# Mus musculus Actr1a – Alpha-centractin (entries 1 to 222 of 445)

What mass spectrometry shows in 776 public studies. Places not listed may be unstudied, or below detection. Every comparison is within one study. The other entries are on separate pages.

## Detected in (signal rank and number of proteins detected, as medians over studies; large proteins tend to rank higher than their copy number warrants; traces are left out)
- hippocampal graft (Homo sapiens with Mus musculus)	#160 of 7600 (1 study)
- embryonic cerebral cortex	#240 of 6200 (2 studies, 200 to 280)
- nucleus pulposus	#240 of 4300 (1 study)
- brainstem	#300 of 5000 (2 studies, 220 to 370)
- round spermatids	#390 of 6100 (2 studies, 230 to 550)
- hippocampal neurons	#480 of 8000 (1 study)
- cortical cultures	#350 of 4200 (1 study)
- primary neurons	#390 of 5000 (2 studies, 370 to 410)
- pericytes	#400 of 5000 (1 study)
- liver endothelial cells	#380 of 4100 (1 study)
- midbrain	#430 of 5100 (1 study)
- striatum	#430 of 4900 (10 studies, middle half 350 to 610)
- cultured hippocampal neurons	#410 of 4400 (1 study)
- spinal cord	#350 of 3300 (6 studies, 240 to 830)
- GT1-7 cells	#380 of 3700 (1 study)
- retina	#400 of 3800 (12 studies, middle half 350 to 460)
- thoracic aorta	#580 of 7900 (1 study)
- neural retina	#520 of 6200 (2 studies, 380 to 660)
- epididymal white adipose tissue	#450 of 4600 (4 studies, 420 to 1500)
- astrocytes	#540 of 6800 (2 studies, 470 to 620)
- cultured microglia	#550 of 7000 (1 study)
- kidney glomerulus	#620 of 8800 (1 study)
- cortico-hippocampal neurons	#420 of 3800 (1 study)
- peripheral nerve	#370 of 2900 (1 study)
- mixed forebrain culture	#400 of 3300 (1 study)
- mIMCD-3 cells	#490 of 5100 (2 studies, 410 to 570)
- small intestine	#540 of 6000 (2 studies, 410 to 670)
- iKras PDAC cells	#500 of 5100 (1 study)
- cortical cultures (Mus musculus with Human alphaherpesvirus 1)	#460 of 4100 (1 study)
- lens fiber cells	#350 of 2300 (1 study)
- calvarial osteoblasts	#520 of 4800 (1 study)
- tenocytes	#590 of 6200 (1 study)
- glomerular endothelial cells	#480 of 4000 (1 study)
- Hoxb8-derived macrophages	#540 of 5100 (2 studies, 460 to 630)
- lung fibroblasts	#650 of 7100 (1 study)
- motor cortex	#360 of 2100 (1 study)
- mast cells	#640 of 6600 (1 study)
- bEnd.3 cells	#590 of 5300 (2 studies, 210 to 960)
- cortical neurons	#570 of 4800 (8 studies, middle half 280 to 940)
- lung neutrophils	#530 of 4000 (2 studies, 500 to 570)
- spinal cord macrophages	#770 of 8400 (1 study)
- cortical thymic epithelial cells	#460 of 2900 (1 study)
- lung	#610 of 5000 (21 studies, middle half 510 to 950)
- mesangial cells	#510 of 3500 (1 study)
- cerebellum	#530 of 3600 (9 studies, middle half 440 to 800)
- neocortex	#630 of 5100 (1 study)
- sciatic nerve	#520 of 3300 (3 studies, 330 to 1000)
- subcutaneous white adipose tissue	#700 of 5900 (2 studies, 490 to 900)
- oocytes	#550 of 3600 (5 studies, 410 to 1500)
- brain endothelial cells	#510 of 3100 (6 studies, 240 to 1300)
- dentate gyrus	#630 of 4700 (1 study)
- C2C12 myoblasts	#380 of 1700 (1 study)
- testis	#640 of 4800 (10 studies, middle half 500 to 1000)
- spleen T cells	#530 of 3300 (1 study)
- superior mesenteric artery	#460 of 2400 (1 study)
- large intestine	#790 of 7300 (1 study)
- forepaw	#560 of 3500 (1 study)
- neural progenitor cells	#460 of 2400 (3 studies, 380 to 780)
- cardiac endothelial cells	#440 of 2100 (1 study)
- lung tumor	#670 of 5000 (2 studies, 610 to 730)
- preosteoclasts	#720 of 5600 (1 study)
- stomach	#840 of 7700 (3 studies, 700 to 910)
- MPC3 cells	#480 of 2500 (1 study)
- fibroblasts	#780 of 6400 (2 studies, 720 to 830)
- tear fluid	#360 of 1300 (2 studies, 110 to 600)
- cortical neurons (Mus musculus with West Nile virus)	#690 of 4800 (1 study)
- bone marrow inflammatory monocytes	#810 of 6700 (1 study)
- skin	#510 of 2600 (4 studies, 270 to 580)
- hypothalamus	#630 of 3900 (7 studies, 320 to 1600)
- blood myeloid cells	#780 of 6000 (1 study)
- gonadal white adipocytes	#880 of 7600 (1 study)
- medial prefrontal cortex	#490 of 2400 (1 study)
- brain	#650 of 4100 (44 studies, middle half 420 to 1100)
- activated T cells	#480 of 2300 (1 study)
- γδT17 cells	#790 of 6100 (1 study)
- back skin	#610 of 3600 (1 study)
- AML cells	#770 of 5600 (1 study)
- embryonic fibroblasts	#710 of 4700 (25 studies, middle half 600 to 980)
- Hepa 1-6 cells	#810 of 6100 (2 studies, 780 to 840)
- hippocampus	#660 of 4100 (45 studies, middle half 380 to 1000)
- spleen	#810 of 6100 (13 studies, middle half 720 to 1100)
- neural stem cells	#620 of 3600 (4 studies, 610 to 700)
- distal colon	#810 of 6000 (1 study)
- cornea	#330 of 1000 (2 studies, 210 to 450)
- intestine	#910 of 7600 (3 studies, 470 to 1600)
- C2C12 cells	#820 of 6100 (2 studies, 740 to 890)
- subcutaneous adipose tissue	#830 of 6200 (2 studies, 460 to 1200)
- blood basophils	#640 of 3700 (1 study)
- microglia	#790 of 5600 (10 studies, middle half 660 to 1000)
- muscle	#630 of 3500 (2 studies, 590 to 670)
- cecum	#690 of 4200 (1 study)
- anterior presomitic mesoderm	#930 of 7500 (1 study)
- ileum	#840 of 6100 (1 study)
- proximal colon	#820 of 5900 (1 study)
- somites	#930 of 7500 (1 study)
- cerebral cortex	#700 of 4300 (15 studies, middle half 480 to 1100)
- bone marrow-derived macrophages	#640 of 3500 (12 studies, middle half 530 to 770)
- osteoclasts	#630 of 3400 (1 study)
- 3T3-L1 adipocytes	#590 of 3000 (1 study)
- peritoneal macrophages	#900 of 6800 (1 study)
- muscle satellite cells	#570 of 2700 (1 study)
- blood progenitor cells	#1000 of 8300 (1 study)
- Purkinje cells	#570 of 2600 (1 study)
- frontal cortex	#740 of 4200 (3 studies, 320 to 770)
- olfactory bulb	#690 of 3600 (3 studies, 680 to 1200)
- intestinal epithelial cells	#970 of 7300 (1 study)
- monocytic MDSCs	#490 of 1900 (1 study)
- kidney medullary cells	#740 of 4200 (1 study)
- bone marrow-derived macrophages (Mus musculus with Mycobacterium avium)	#530 of 2100 (1 study)
- bone marrow monocytes	#740 of 4100 (1 study)
- NCU10K cells	#690 of 3600 (1 study)
- gonadal adipose tissue	#930 of 6400 (1 study)
- cortex	#670 of 3400 (4 studies, 360 to 2600)
- Ba/F3 cells	#820 of 4900 (3 studies, 680 to 970)
- IMG microglial cells	#1000 of 7700 (2 studies, 890 to 1200)
- pancreas	#820 of 4800 (4 studies, 610 to 1300)
- posterior presomitic mesoderm	#1000 of 7400 (1 study)
- pancreatic cancer cells	#1000 of 7100 (1 study)
- visceral adipose tissue	#950 of 6300 (2 studies, 400 to 1500)
- 2-cell embryo	#560 of 2200 (1 study)
- preCFU-E bone marrow progenitors	#800 of 4400 (1 study)
- granulosa cells	#680 of 3200 (1 study)
- marginal zone B cells	#840 of 4900 (1 study)
- splenic marginal zone B cells	#850 of 4900 (1 study)
- 1-cell embryo	#600 of 2500 (1 study)
- AML12 cells	#760 of 3900 (2 studies, 540 to 980)
- MII oocytes	#880 of 5200 (3 studies, 550 to 1100)
- hippocampal CA pyramidal cell layer	#750 of 3800 (1 study)
- mammary tumor cells	#640 of 2700 (1 study)
- pancreatic islets	#1000 of 7000 (4 studies, 800 to 1400)
- head	#940 of 5800 (1 study)
- late 2-cell embryo	#890 of 5200 (2 studies, 850 to 940)
- aorta	#740 of 3600 (5 studies, 580 to 1400)
- left ventricle	#860 of 4800 (5 studies, 560 to 1600)
- retinal progenitor cells	#850 of 4700 (1 study)
- orthotopic ovarian tumor	#380 of 930 (1 study)
- lung adenocarcinoma cells	#930 of 5500 (1 study)
- Paneth cells	#850 of 4600 (1 study)
- immortalized bone marrow-derived macrophages	#840 of 4400 (5 studies, 700 to 3200)
- skeletal muscle fibers	#520 of 1700 (2 studies, 380 to 650)
- colon (Mus musculus with Citrobacter rodentium)	#870 of 4700 (1 study)
- suprachiasmatic nucleus	#500 of 1500 (1 study)
- alveolar macrophages	#810 of 4000 (1 study)
- late 1-cell embryo	#930 of 5200 (2 studies, 920 to 950)
- corpus callosum	#920 of 5100 (2 studies, 400 to 1400)
- nucleus accumbens	#530 of 1700 (4 studies, 340 to 700)
- 8-cell embryo	#810 of 3900 (2 studies, 680 to 940)
- cytotoxic T cells	#1100 of 6600 (5 studies, 790 to 1700)
- hepatocellular carcinoma tumor	#430 of 1100 (1 study)
- colon	#750 of 3300 (12 studies, middle half 680 to 1100)
- CD8+ T cells	#1000 of 6100 (14 studies, middle half 860 to 1200)
- 4-cell embryo	#790 of 3600 (2 studies, 650 to 920)
- synovial fluid	#580 of 2000 (1 study)
- gastric epithelial cells	#880 of 4400 (1 study)
- spleen B cells	#1000 of 5900 (2 studies, 850 to 1200)
- heart left ventricle	#870 of 4200 (5 studies, 530 to 1100)
- Paneth cells (Mus musculus with Salmonella enterica)	#910 of 4600 (1 study)
- J774A.1 cells (Mus musculus with Mycobacterium smegmatis)	#280 of 430 (1 study)
- Neuro-2a cells	#1100 of 6900 (3 studies, 700 to 1100)
- Hoxb8-derived neutrophils	#840 of 3900 (1 study)
- immortalized macrophages	#800 of 3400 (2 studies, 760 to 840)
- spinal cord neural stem cells	#1000 of 5400 (1 study)
- RAW264.7 cells (Mus musculus with Streptococcus suis)	#730 of 2800 (1 study)
- cochlea	#490 of 1300 (1 study)
- splenic red pulp macrophages	#1100 of 6400 (1 study)
- thymus	#1200 of 7800 (3 studies, 770 to 1500)
- prostate	#770 of 3100 (2 studies, 690 to 840)
- macrophages	#1000 of 5500 (2 studies, 860 to 1200)
- gastrocnemius muscle	#890 of 4100 (3 studies, 810 to 1900)
- bone marrow-derived dendritic cells	#750 of 2900 (2 studies, 630 to 880)
- bone marrow neutrophils	#870 of 3700 (4 studies, 540 to 1400)
- cone photoreceptors	#480 of 1100 (1 study)
- neuroblastoma tumor	#1300 of 8200 (2 studies, 840 to 1800)
- E0771 cells	#1100 of 6000 (1 study)
- glomerulus	#940 of 4200 (5 studies, 510 to 2500)
- T cells	#1000 of 5100 (4 studies, 810 to 1800)
- intestinal organoids	#980 of 4600 (3 studies, 980 to 1800)
- heart	#880 of 3600 (29 studies, middle half 670 to 1200)
- circle of Willis	#920 of 4000 (1 study)
- muscle stem cells	#1100 of 5900 (2 studies, 570 to 1700)
- preMegE bone marrow progenitors	#950 of 4200 (1 study)
- naive CD4+ T cells	#860 of 3500 (4 studies, 660 to 940)
- cardiac outflow tract	#1200 of 6200 (1 study)
- pancreatic epithelial cells	#1100 of 5400 (1 study)
- right ventricle	#1000 of 4800 (4 studies, 580 to 2500)
- bone marrow	#1000 of 4400 (4 studies, 780 to 1300)
- activated CD4+ T cells	#1000 of 4600 (2 studies, 800 to 1200)
- dentate gyrus granule cell layer	#920 of 3700 (1 study)
- bone marrow pro/pre-B cells	#970 of 4200 (1 study)
- Hoxb8 progenitor cells	#1000 of 4800 (1 study)
- lung endothelial cells	#460 of 900 (1 study)
- RIL-175 cells	#670 of 1900 (1 study)
- natural killer cells	#1000 of 4600 (2 studies, 710 to 1400)
- RAW264.7 cells	#1100 of 5100 (4 studies, 860 to 2900)
- brown adipose tissue	#850 of 3000 (8 studies, middle half 680 to 1200)
- morula	#1000 of 4300 (2 studies, 930 to 1100)
- activated B cells	#1400 of 7800 (2 studies, 880 to 1900)
- liver-recruited macrophages	#1100 of 4600 (1 study)
- kidney	#1100 of 5100 (24 studies, middle half 920 to 1600)
- spermatocytes	#1400 of 7000 (1 study)
- jejunum	#1200 of 5400 (3 studies, 1000 to 1400)
- peritoneal mast cells	#1100 of 4700 (1 study)
- trachea	#560 of 1100 (1 study)
- spinal cord stem cell cultures	#1200 of 4900 (1 study)
- mini-oocytes	#1300 of 6000 (1 study)
- ear dermis	#740 of 2000 (1 study)
- aortic arch	#690 of 1700 (1 study)
- cornea (Mus musculus with Homo sapiens)	#490 of 830 (1 study)
- bone marrow-derived dendritic cells (Mus musculus with Murine coronavirus)	#860 of 2600 (1 study)
- small cell lung cancer cells	#1300 of 5700 (1 study)
- ventral mesencephalon	#660 of 1500 (1 study)
- BV-2 cells	#1400 of 6000 (5 studies, 870 to 2800)
- CD4+ T cells	#1400 of 6600 (8 studies, middle half 1100 to 1800)
- triceps brachii muscle	#780 of 2000 (1 study)
- B cells	#1400 of 6000 (3 studies, 950 to 1600)
- back skin dermis	#770 of 1900 (1 study)
- Pfa1 embryonic fibroblasts	#770 of 1900 (1 study)
- kidney abscess (Mus musculus with Staphylococcus aureus)	#810 of 2100 (1 study)
- skeletal muscle	#1100 of 3600 (13 studies, middle half 880 to 1200)
- embryo	#1300 of 5400 (2 studies, 1000 to 1600)
- glomeruli	#1800 of 9700 (1 study)
- ML-1 cells	#1500 of 7000 (1 study)